Canis lupus RANBP1 RAN binding protein 1

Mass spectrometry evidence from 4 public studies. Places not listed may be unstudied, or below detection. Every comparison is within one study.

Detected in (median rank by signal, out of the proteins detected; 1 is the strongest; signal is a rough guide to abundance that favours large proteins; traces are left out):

* endothelial colony-forming cells; #840 of 7200 (1 study)
* SI-6 cells (Canis lupus familiaris with Influenza A virus); #820 of 1300 (1 study)
* MDCK cells (Canis lupus familiaris with Influenza A virus); #840 of 1300 (1 study)

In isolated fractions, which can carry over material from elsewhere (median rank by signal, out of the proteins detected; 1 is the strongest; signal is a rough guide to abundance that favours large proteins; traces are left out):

* dog uterine stromal cells, extracellular vesicles; #390 of 2200 (1 study)
* duodenum, mucus; #780 of 3300 (1 study)
* jejunum, mucus; #840 of 3500 (1 study)
* proximal colon, mucus; #900 of 3200 (1 study)